## Rattus norvegicus Tinf2, TERF1 interacting nuclear factor 2

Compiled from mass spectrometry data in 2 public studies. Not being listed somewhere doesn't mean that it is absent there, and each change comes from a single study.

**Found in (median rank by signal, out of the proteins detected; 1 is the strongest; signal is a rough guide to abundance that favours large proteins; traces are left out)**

• heart primordium — rank 4300 of 7200 (1 study)
• primitive heart tube — rank 4900 of 7100 (1 study)

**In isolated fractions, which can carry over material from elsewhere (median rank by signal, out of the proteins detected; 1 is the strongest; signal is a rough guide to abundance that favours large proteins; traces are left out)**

• INS-1E cells, nucleus — rank 2800 of 9300 (1 study)

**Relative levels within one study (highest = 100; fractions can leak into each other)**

• fractions of INS-1E cells: nucleus 100, whole 6, cytoplasm 4, membranes 3

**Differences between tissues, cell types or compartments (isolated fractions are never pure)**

• nucleus vs total lysate — Rattus norvegicus INS-1E cells — 14-fold higher (n=3)